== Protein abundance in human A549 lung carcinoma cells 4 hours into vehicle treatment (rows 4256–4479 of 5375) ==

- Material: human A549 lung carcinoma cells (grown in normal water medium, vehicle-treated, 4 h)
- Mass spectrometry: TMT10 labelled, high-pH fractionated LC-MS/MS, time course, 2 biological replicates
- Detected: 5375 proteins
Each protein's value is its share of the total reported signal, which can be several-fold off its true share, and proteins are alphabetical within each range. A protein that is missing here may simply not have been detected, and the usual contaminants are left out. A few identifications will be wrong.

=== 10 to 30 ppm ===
- AAMDC Mth938 domain-containing protein
- ABCB10 ATP-binding cassette sub-family B member 10, mitochondrial
- ABHD16A Phosphatidylserine lipase ABHD16A
- ABT1 Activator of basal transcription 1
- ACSL1 Long-chain-fatty-acid--CoA ligase 1
- ACYP1 Acylphosphatase-1
- ADGRG6 Adhesion G-protein coupled receptor G6
- AGFG2 Arf-GAP domain and FG repeat-containing protein 2
- AGPAT3 1-acyl-sn-glycerol-3-phosphate acyltransferase gamma
- ALKBH5 RNA demethylase ALKBH5
- ANKZF1 tRNA endonuclease ANKZF1
- AP4S1 AP-4 complex subunit sigma-1
- APOBEC3B DNA dC->dU-editing enzyme APOBEC-3B
- ARC Activity-regulated cytoskeleton-associated protein
- ARID1B AT-rich interactive domain-containing protein 1B
- ARID2 AT-rich interactive domain-containing protein 2
- ARMC8 Armadillo repeat-containing protein 8
- ARMC9 LisH domain-containing protein ARMC9
- ATG2A Autophagy-related protein 2 homolog A
- ATG2B Autophagy-related protein 2 homolog B
- ATR Serine/threonine-protein kinase ATR
- B4GAT1 Beta-1,4-glucuronyltransferase 1
- BCAS3 BCAS3 microtubule associated cell migration factor
- BCKDK Branched-chain alpha-ketoacid dehydrogenase kinase
- BECN1 Beclin-1
- BET1L BET1-like protein
- BIN3 Bridging integrator 3
- BIRC2 Baculoviral IAP repeat-containing protein 2
- BOLA1 BolA-like protein 1
- BRD4 Bromodomain-containing protein 4
- BRD9 Bromodomain-containing protein 9
- C11orf54 Ester hydrolase C11orf54
- C12orf57 Protein C10
- C1D Nuclear nucleic acid-binding protein C1D
- C5orf24 UPF0461 protein C5orf24
- CBS Cystathionine beta-synthase
- CD109 CD109 antigen
- CDC26 Anaphase-promoting complex subunit CDC26
- CDKN1A Cyclin-dependent kinase inhibitor 1
- CENPH Centromere protein H
- CFDP1 Craniofacial development protein 1
- CGGBP1 CGG triplet repeat-binding protein 1
- CHAC2 Glutathione-specific gamma-glutamylcyclotransferase 2
- CLIP2 CAP-Gly domain-containing linker protein 2
- CMTM6 CKLF-like MARVEL transmembrane domain-containing protein 6
- CNOT11 CCR4-NOT transcription complex subunit 11
- COG3 Conserved oligomeric Golgi complex subunit 3
- COL18A1 Collagen alpha-1(XVIII) chain
- COL5A1 Collagen alpha-1(V) chain
- COMMD10 COMM domain-containing protein 10
- COMMD2 COMM domain-containing protein 2
- COMMD7 COMM domain-containing protein 7
- COX19 Cytochrome c oxidase assembly protein COX19
- DHPS Deoxyhypusine synthase
- DHRS1 Dehydrogenase/reductase SDR family member 1
- DOCK9 Dedicator of cytokinesis protein 9
- DTL Denticleless protein homolog
- DTWD2 tRNA-uridine aminocarboxypropyltransferase 2
- EAPP E2F-associated phosphoprotein
- ENGASE Cytosolic endo-beta-N-acetylglucosaminidase
- ENY2 Transcription and mRNA export factor ENY2
- FAIM Fas apoptotic inhibitory molecule 1
- FAM133B/FAM133A Protein FAM133B
- FHIP2B FHF complex subunit HOOK-interacting protein 2B
- FKBP14 Peptidyl-prolyl cis-trans isomerase FKBP14
- FLVCR1 Choline/ethanolamine transporter FLVCR1
- FOSL2 Fos-related antigen 2
- GET1 Guided entry of tail-anchored proteins factor 1
- GGCX Vitamin K-dependent gamma-carboxylase
- GLIPR1 Glioma pathogenesis-related protein 1
- GMEB2 Glucocorticoid modulatory element-binding protein 2
- GOLM2 Protein GOLM2
- GOSR2 Golgi SNAP receptor complex member 2
- GPALPP1 GPALPP motifs-containing protein 1
- GPAT3 Glycerol-3-phosphate acyltransferase 3
- GPRIN3 G protein-regulated inducer of neurite outgrowth 3
- GTF2A1 Transcription initiation factor IIA subunit 1
- GTF3C3 General transcription factor 3C polypeptide 3
- HDAC3 Histone deacetylase 3
- HIKESHI Protein Hikeshi
- HPS5 BLOC-2 complex member HPS5
- HSBP1 Heat shock factor-binding protein 1
- IFT122 Intraflagellar transport protein 122 homolog
- IFT56 Intraflagellar transport protein 56
- INPP1 Inositol polyphosphate 1-phosphatase
- ISCA2 Iron-sulfur cluster assembly 2 homolog, mitochondrial
- ISG15 Ubiquitin-like protein ISG15
- ITGA5 Integrin alpha-5
- JUN Transcription factor Jun
- KANSL2 KAT8 regulatory NSL complex subunit 2
- KCTD10 BTB/POZ domain-containing adapter for CUL3-mediated RhoA degradation protein 3
- KGD4 Alpha-ketoglutarate dehydrogenase component 4
- KHDC4 KH homology domain-containing protein 4
- KIAA1671 Uncharacterized protein KIAA1671
- LENG1 Leukocyte receptor cluster member 1
- LOXL2 Lysyl oxidase homolog 2
- LRP8 Low-density lipoprotein receptor-related protein 8
- LRRC20 Leucine-rich repeat-containing protein 20
- LSM1 U6 snRNA-associated Sm-like protein LSm1
- LSS Lanosterol synthase
- LTBR Tumor necrosis factor receptor superfamily member 3
- MAFK Transcription factor MafK
- MAP7D3 MAP7 domain-containing protein 3
- MAPK9 Mitogen-activated protein kinase 9
- MAPKAPK2 MAP kinase-activated protein kinase 2
- MBP Myelin basic protein
- MED29 Mediator of RNA polymerase II transcription subunit 29
- MIF4GD MIF4G domain-containing protein
- MINPP1 Multiple inositol polyphosphate phosphatase 1
- MKLN1 Muskelin
- MLLT11 Protein AF1q
- MMAB Corrinoid adenosyltransferase MMAB
- MOCS3 Adenylyltransferase and sulfurtransferase MOCS3
- MPDZ Multiple PDZ domain protein
- MRFAP1 MORF4 family-associated protein 1
- MRPL27 Large ribosomal subunit protein bL27m
- MRPL40 Large ribosomal subunit protein mL40
- MRPL55 Large ribosomal subunit protein mL55
- MRPS11 Small ribosomal subunit protein uS11m
- MRPS24 Small ribosomal subunit protein uS3m
- MT-ND1 NADH-ubiquinone oxidoreductase chain 1
- MTMR10 Myotubularin-related protein 10
- MTSS2 Protein MTSS 2
- NACC1 Nucleus accumbens-associated protein 1
- NDC1 Nucleoporin NDC1
- NDE1 Nuclear distribution protein nudE homolog 1
- NEK7 Serine/threonine-protein kinase Nek7
- NELFCD Negative elongation factor C/D
- NFATC2IP NFATC2-interacting protein
- NOPCHAP1 NOP protein chaperone 1
- NRDE2 Nuclear exosome regulator NRDE2
- NUP42 Nucleoporin NUP42
- ODR4 Protein odr-4 homolog
- ORMDL2 ORM1-like protein 2
- PDLIM2 PDZ and LIM domain protein 2
- PDPK1/PDPK2P 3-phosphoinositide-dependent protein kinase 1
- PDRG1 p53 and DNA damage-regulated protein 1
- PDZD11 PDZ domain-containing protein 11
- PEX11B Peroxisomal membrane protein 11B
- PGS1 CDP-diacylglycerol--glycerol-3-phosphate 3-phosphatidyltransferase, mitochondrial
- PHLDA1 Pleckstrin homology-like domain family A member 1
- PI4KB Phosphatidylinositol 4-kinase beta
- PKD2 Polycystin-2
- PLAU Urokinase-type plasminogen activator
- PLBD2 Putative phospholipase B-like 2
- PMF1 Polyamine-modulated factor 1
- POLR2F DNA-directed RNA polymerases I, II, and III subunit RPABC2
- POLR2L DNA-directed RNA polymerases I, II, and III subunit RPABC5
- POLR3A DNA-directed RNA polymerase III subunit RPC1
- POLR3E DNA-directed RNA polymerase III subunit RPC5
- POP7 Ribonuclease P protein subunit p20
- PPIC Peptidyl-prolyl cis-trans isomerase C
- PRKCI Protein kinase C iota type
- PRPF18 Pre-mRNA-splicing factor 18
- PTGS2 Prostaglandin G/H synthase 2
- PTPN6 Tyrosine-protein phosphatase non-receptor type 6
- RAB22A Ras-related protein Rab-22A
- RAB29 Ras-related protein Rab-7L1
- RAB5B Ras-related protein Rab-5B
- RAF1 RAF proto-oncogene serine/threonine-protein kinase
- RGS10 Regulator of G-protein signaling 10
- RIOK2 Serine/threonine-protein kinase RIO2
- RIOK3 Serine/threonine-protein kinase RIO3
- RIOX2 Ribosomal oxygenase 2
- RNGTT mRNA-capping enzyme
- RPRD1A Regulation of nuclear pre-mRNA domain-containing protein 1A
- RPS6KA4 Ribosomal protein S6 kinase alpha-4
- RPTOR Regulatory-associated protein of mTOR
- RRP36 Ribosomal RNA processing protein 36 homolog
- RSBN1L Lysine-specific demethylase RSBN1L
- S100P Protein S100-P
- SDC1 Syndecan-1
- SDF2L1 Stromal cell-derived factor 2-like protein 1
- SEPTIN3 Neuronal-specific septin-3
- SERF2 Small EDRK-rich factor 2
- SHANK2 SH3 and multiple ankyrin repeat domains protein 2
- SLC12A4 Solute carrier family 12 member 4
- SLC25A10 Mitochondrial dicarboxylate carrier
- SLC25A4 ADP/ATP translocase 1
- SLC35F2 Solute carrier family 35 member F2
- SLC67A1 Solute carrier family 67 member A1
- SSH3 Protein phosphatase Slingshot homolog 3
- STARD7 StAR-related lipid transfer protein 7, mitochondrial
- STXBP4 Syntaxin-binding protein 4
- SUMF1 Formylglycine-generating enzyme
- TAF10 Transcription initiation factor TFIID subunit 10
- TAMM41 Phosphatidate cytidylyltransferase, mitochondrial
- TARS2 Threonine--tRNA ligase, mitochondrial
- TBC1D2 TBC1 domain family member 2A
- TBC1D2B TBC1 domain family member 2B
- TCF25 Ribosome quality control complex subunit TCF25
- TDP1 Tyrosyl-DNA phosphodiesterase 1
- TEAD1/TEAD3 Transcriptional enhancer factor TEF-1
- TIPIN TIMELESS-interacting protein
- TLCD4 TLC domain-containing protein 4
- TMEM30A Cell cycle control protein 50A
- TMEM87A Transmembrane protein 87A
- TMUB1 Transmembrane and ubiquitin-like domain-containing protein 1
- TNPO2 Transportin-2
- TP53I11 Tumor protein p53-inducible protein 11
- TPMT Thiopurine S-methyltransferase
- TPRKB EKC/KEOPS complex subunit TPRKB
- TRMT2A tRNA (uracil-5-)-methyltransferase homolog A
- TRMT61B tRNA (adenine(58)-N(1))-methyltransferase, mitochondrial
- TSPAN6 Tetraspanin-6
- TTC7A Tetratricopeptide repeat protein 7A
- TUT4 Terminal uridylyltransferase 4
- UBXN2A UBX domain-containing protein 2A
- UNC119B Protein unc-119 homolog B
- UNC79 Protein unc-79 homolog
- UQCC1 Ubiquinol-cytochrome c reductase complex assembly factor 1
- VAV2 Guanine nucleotide exchange factor VAV2
- VCPIP1 Deubiquitinating protein VCPIP1
- VEZF1 Vascular endothelial zinc finger 1
- VTI1A Vesicle transport through interaction with t-SNAREs homolog 1A
- WAC WW domain-containing adapter protein with coiled-coil
- WDCP WD repeat and coiled-coil-containing protein
- WDFY1 WD repeat and FYVE domain-containing protein 1
- WDR13 WD repeat-containing protein 13
- WFS1 Wolframin
- WWTR1 WW domain-containing transcription regulator protein 1
- ZFAND1 AN1-type zinc finger protein 1
- ZFP36L1 mRNA decay activator protein ZFP36L1
- ZNFX1 NFX1-type zinc finger-containing protein 1